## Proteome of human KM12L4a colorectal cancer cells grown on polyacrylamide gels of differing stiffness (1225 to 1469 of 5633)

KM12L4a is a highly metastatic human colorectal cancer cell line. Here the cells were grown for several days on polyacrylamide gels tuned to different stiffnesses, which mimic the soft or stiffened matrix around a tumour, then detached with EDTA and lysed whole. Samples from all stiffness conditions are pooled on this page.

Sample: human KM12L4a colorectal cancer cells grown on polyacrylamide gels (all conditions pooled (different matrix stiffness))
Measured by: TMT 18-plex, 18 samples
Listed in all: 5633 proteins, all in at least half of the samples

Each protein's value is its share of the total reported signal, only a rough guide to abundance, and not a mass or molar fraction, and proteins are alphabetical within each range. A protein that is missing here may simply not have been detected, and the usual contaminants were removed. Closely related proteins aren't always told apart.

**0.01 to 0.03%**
Gene	Protein name
ABHD10	Palmitoyl-protein thioesterase ABHD10, mitochondrial
ACAA2	3-ketoacyl-CoA thiolase, mitochondrial
ACADSB	Short/branched chain specific acyl-CoA dehydrogenase, mitochondrial
ACOX1	Peroxisomal acyl-coenzyme A oxidase 1
ACTR1A	Alpha-centractin
ADAM9	Disintegrin and metalloproteinase domain-containing protein 9
ADK	Adenosine kinase
AGL	Glycogen debranching enzyme
ALDH1L2	Mitochondrial 10-formyltetrahydrofolate dehydrogenase
AMPD2	AMP deaminase 2
ANKFY1	Rabankyrin-5
ANP32B	Acidic leucine-rich nuclear phosphoprotein 32 family member B
ANXA7	Annexin A7
ARF4	ADP-ribosylation factor 4
ARF5	ADP-ribosylation factor 5
ARFGEF2	Brefeldin A-inhibited guanine nucleotide-exchange protein 2
ARFIP1	Arfaptin-1
ARMC6	Armadillo repeat-containing protein 6
ASCC3	Activating signal cointegrator 1 complex subunit 3
ATL3	Atlastin-3
BAZ1A	Bromodomain adjacent to zinc finger domain protein 1A
BCAT2	Branched-chain-amino-acid aminotransferase, mitochondrial
BRIX1	Ribosome biogenesis protein BRX1 homolog
CALU	Calumenin
CAPG	Macrophage-capping protein
CCDC86	Coiled-coil domain-containing protein 86
CCNB1	G2/mitotic-specific cyclin-B1
CD2AP	CD2-associated protein
CDC40	Pre-mRNA-processing factor 17
CDK5RAP3	CDK5 regulatory subunit-associated protein 3
CEP170	Centrosomal protein of 170 kDa
CFAP20	Cilia- and flagella-associated protein 20
CGN	Cingulin
CKMT1A	Creatine kinase U-type, mitochondrial
CMTR1	Cap-specific mRNA (nucleoside-2'-O-)-methyltransferase 1
COASY	Bifunctional coenzyme A synthase
CPOX	Oxygen-dependent coproporphyrinogen-III oxidase, mitochondrial
CPT2	Carnitine O-palmitoyltransferase 2, mitochondrial
CSTF1	Cleavage stimulation factor subunit 1
CTSD	Cathepsin D
CYRIB	CYFIP-related Rac1 interactor B
DCPS	m7GpppX diphosphatase
DCXR	L-xylulose reductase
DHRS7B	Dehydrogenase/reductase SDR family member 7B
DHX8	ATP-dependent RNA helicase DHX8
DNAJA2	DnaJ homolog subfamily A member 2
DPP9	Dipeptidyl peptidase 9
DRG2	Developmentally-regulated GTP-binding protein 2
DSC2	Desmocollin-2
DSP	Desmoplakin
ECHDC1	Ethylmalonyl-CoA decarboxylase
EFL1	Elongation factor-like GTPase 1
EIF3F	Eukaryotic translation initiation factor 3 subunit F
EIF4G3	Eukaryotic translation initiation factor 4 gamma 3
ELAC2	Zinc phosphodiesterase ELAC protein 2
EMC1	ER membrane protein complex subunit 1
ERLIN1	Erlin-1
ESYT2	Extended synaptotagmin-2
F11R	Junctional adhesion molecule A
FADS2	Acyl-CoA 6-desaturase
FANCI	Fanconi anemia group I protein
FKBP10	Peptidyl-prolyl cis-trans isomerase FKBP10
FUBP3	Far upstream element-binding protein 3
GATAD2A	Transcriptional repressor p66-alpha
GBA1	Lysosomal acid glucosylceramidase
GLOD4	Glyoxalase domain-containing protein 4
GMPR2	GMP reductase 2
GNL2	Nucleolar GTP-binding protein 2
GNL3L	Guanine nucleotide-binding protein-like 3-like protein
GOLGA5	Golgin subfamily A member 5
GPT2	Alanine aminotransferase 2
GSK3B	Glycogen synthase kinase-3 beta
GTF2F1	General transcription factor IIF subunit 1
H1-0	Histone H1.0
H1-3	Histone H1.3
H3C1/H3-4	Histone H3.1
HEATR1	HEAT repeat-containing protein 1
HEATR3	HEAT repeat-containing protein 3
HGS	Hepatocyte growth factor-regulated tyrosine kinase substrate
HM13	Signal peptide peptidase
HMGCL	Hydroxymethylglutaryl-CoA lyase, mitochondrial
HMGCS2	Hydroxymethylglutaryl-CoA synthase, mitochondrial
HSPB1	Heat shock protein beta-1
IDH3B	Isocitrate dehydrogenase [NAD] subunit beta, mitochondrial
IDI1	Isopentenyl-diphosphate Delta-isomerase 1
IPO4	Importin-4
KDSR	3-ketodihydrosphingosine reductase
LACTB	Serine beta-lactamase-like protein LACTB, mitochondrial
LAMB1	Laminin subunit beta-1
LASP1	LIM and SH3 domain protein 1
LGALS4	Galectin-4
MAD1L1	Mitotic spindle assembly checkpoint protein MAD1
MAN2C1	Alpha-mannosidase 2C1
MANF	Mesencephalic astrocyte-derived neurotrophic factor
MARK2	Serine/threonine-protein kinase MARK2
MCCC1	Methylcrotonoyl-CoA carboxylase subunit alpha, mitochondrial
MGST1	Microsomal glutathione S-transferase 1
MGST3	Glutathione S-transferase 3, mitochondrial
MIPEP	Mitochondrial intermediate peptidase
MPRIP	Myosin phosphatase Rho-interacting protein
MRE11	Double-strand break repair protein MRE11
MRPL27	Large ribosomal subunit protein bL27m
MRPL39	Large ribosomal subunit protein mL39
MRTO4	mRNA turnover protein 4 homolog
MTDH	Protein LYRIC
MUC13	Mucin-13
MVK	Mevalonate kinase
MYCBP2	E3 ubiquitin-protein ligase MYCBP2
MYO1B	Unconventional myosin-Ib
MYO5C	Unconventional myosin-Vc
NAPA	Alpha-soluble NSF attachment protein
NASP	Nuclear autoantigenic sperm protein
NCAPH	Condensin complex subunit 2
NCBP1	Nuclear cap-binding protein subunit 1
NDUFB10	NADH dehydrogenase [ubiquinone] 1 beta subcomplex subunit 10
NFKB1	Nuclear factor NF-kappa-B p105 subunit
NFKB2	Nuclear factor NF-kappa-B p100 subunit
NIFK	MKI67 FHA domain-interacting nucleolar phosphoprotein
NIPBL	Nipped-B-like protein
NIT2	Omega-amidase NIT2
NLN	Neurolysin, mitochondrial
NMD3	60S ribosomal export protein NMD3
NOL10	Nucleolar protein 10
NOP14	Nucleolar protein 14
NOP16	Nucleolar protein 16
NPLOC4	Nuclear protein localization protein 4 homolog
NUP107	Nuclear pore complex protein Nup107
NUP160	Nuclear pore complex protein Nup160
NUP54	Nucleoporin p54
OGA	Protein O-GlcNAcase
OGT	UDP-N-acetylglucosamine--peptide N-acetylglucosaminyltransferase 110 kDa subunit
OXA1L	Mitochondrial inner membrane protein OXA1L
OXSR1	Serine/threonine-protein kinase OSR1
PAK2	Serine/threonine-protein kinase PAK 2
PAPOLA	Poly(A) polymerase alpha
PARK7	Parkinson disease protein 7
PARP4	Protein mono-ADP-ribosyltransferase PARP4
PBRM1	Protein polybromo-1
PCK2	Phosphoenolpyruvate carboxykinase [GTP], mitochondrial
PCM1	Pericentriolar material 1 protein
PCYT2	Ethanolamine-phosphate cytidylyltransferase
PDCD10	Programmed cell death protein 10
PDPR	Pyruvate dehydrogenase phosphatase regulatory subunit, mitochondrial
PDS5B	Sister chromatid cohesion protein PDS5 homolog B
PIN1	Peptidyl-prolyl cis-trans isomerase NIMA-interacting 1
PLRG1	Pleiotropic regulator 1
PLXNB2	Plexin-B2
PNN	Pinin
POLD1	DNA polymerase delta catalytic subunit
POLDIP2	Polymerase delta-interacting protein 2
PPFIA1	Liprin-alpha-1
PPME1	Protein phosphatase methylesterase 1
PPP1CA	Serine/threonine-protein phosphatase PP1-alpha catalytic subunit
PPP2R2A	Serine/threonine-protein phosphatase 2A 55 kDa regulatory subunit B alpha isoform
PPP2R5D	Serine/threonine-protein phosphatase 2A 56 kDa regulatory subunit delta isoform
PPP6C	Serine/threonine-protein phosphatase 6 catalytic subunit
PPT1	Palmitoyl-protein thioesterase 1
PPWD1	Peptidylprolyl isomerase domain and WD repeat-containing protein 1
PRDX3	Thioredoxin-dependent peroxide reductase, mitochondrial
PRP4K	Serine/threonine-protein kinase PRP4 homolog
PRPF31	U4/U6 small nuclear ribonucleoprotein Prp31
PRRC2A	Protein PRRC2A
PSMA6	Proteasome subunit alpha type-6
PSMB2	Proteasome subunit beta type-2
PSMB4	Proteasome subunit beta type-4
PSMB6	Proteasome subunit beta type-6
PSMC4	26S proteasome regulatory subunit 6B
PYCR1	Pyrroline-5-carboxylate reductase 1, mitochondrial
RAB13	Ras-related protein Rab-13
RAB14	Ras-related protein Rab-14
RAB3GAP2	Rab3 GTPase-activating protein non-catalytic subunit
RAB7A	Ras-related protein Rab-7a
RANBP3	Ran-binding protein 3
RBM26	RNA-binding protein 26
RBM27	RNA-binding protein 27
RBM3	RNA-binding protein 3
RBM8A	RNA-binding protein 8A
RCC1	Regulator of chromosome condensation
RNMT	mRNA cap guanine-N(7) methyltransferase
ROCK1	Rho-associated protein kinase 1
RPL14	Large ribosomal subunit protein eL14
RPRD1B	Regulation of nuclear pre-mRNA domain-containing protein 1B
RPS23	Small ribosomal subunit protein uS12
RPS24	Small ribosomal subunit protein eS24
RPS6KA1	Ribosomal protein S6 kinase alpha-1
RRP9	U3 small nucleolar RNA-interacting protein 2
RTCA	RNA 3'-terminal phosphate cyclase
SAMM50	Sorting and assembly machinery component 50 homolog
SCAMP3	Secretory carrier-associated membrane protein 3
SCYL2	SCY1-like protein 2
SEC23B	Protein transport protein Sec23B
SEC63	Translocation protein SEC63 homolog
SET/SETSIP	Protein SET
SF1	Splicing factor 1
SF3A2	Splicing factor 3A subunit 2
SFSWAP	Splicing factor, suppressor of white-apricot homolog
SH3KBP1	SH3 domain-containing kinase-binding protein 1
SLMAP	Sarcolemmal membrane-associated protein
SMARCC1	SWI/SNF complex subunit SMARCC1
SNRPB2	U2 small nuclear ribonucleoprotein B''
SOD2	Superoxide dismutase [Mn], mitochondrial
SREK1	Splicing regulatory glutamine/lysine-rich protein 1
SRM	Spermidine synthase
SRP9	Signal recognition particle 9 kDa protein
SRPK1	SRSF protein kinase 1
SRPRA	Signal recognition particle receptor subunit alpha
STMN1	Stathmin
STT3A	Dolichyl-diphosphooligosaccharide--protein glycosyltransferase subunit STT3A
STXBP3	Syntaxin-binding protein 3
SUPT5H	Transcription elongation factor SPT5
SUPV3L1	ATP-dependent RNA helicase SUPV3L1, mitochondrial
SVIL	Supervillin
TAX1BP1	Tax1-binding protein 1
TBC1D4	TBC1 domain family member 4
TBL1XR1	F-box-like/WD repeat-containing protein TBL1XR1
TFAM	Transcription factor A, mitochondrial
TGOLN2	Trans-Golgi network integral membrane protein 2
THEM6	Protein THEM6
THOC3	THO complex subunit 3
TMEM33	Transmembrane protein 33
TMEM87A	Transmembrane protein 87A
TOP2A	DNA topoisomerase 2-alpha
TPT1	Translationally-controlled tumor protein
TRRAP	Transformation/transcription domain-associated protein
TSFM	Elongation factor Ts, mitochondrial
TTC19	Tetratricopeptide repeat protein 19, mitochondrial
TTLL12	Tubulin--tyrosine ligase-like protein 12
UBR5	E3 ubiquitin-protein ligase UBR5
UHRF1	E3 ubiquitin-protein ligase UHRF1
UPF2	Regulator of nonsense transcripts 2
UPF3B	Regulator of nonsense transcripts 3B
USP10	Ubiquitin carboxyl-terminal hydrolase 10
USP8	Ubiquitin carboxyl-terminal hydrolase 8
VPS29	Vacuolar protein sorting-associated protein 29
VPS4A	Vacuolar protein sorting-associated protein 4A
VWA8	von Willebrand factor A domain-containing protein 8
WAPL	Wings apart-like protein homolog
WDR18	WD repeat-containing protein 18
WDR5	WD repeat-containing protein 5
YME1L1	ATP-dependent zinc metalloprotease YME1L1
YTHDC1	YTH domain-containing protein 1
YWHAQ	14-3-3 protein theta
ZC3H11A	Zinc finger CCCH domain-containing protein 11A
ZC3H14	Zinc finger CCCH domain-containing protein 14
ZFR	Zinc finger RNA-binding protein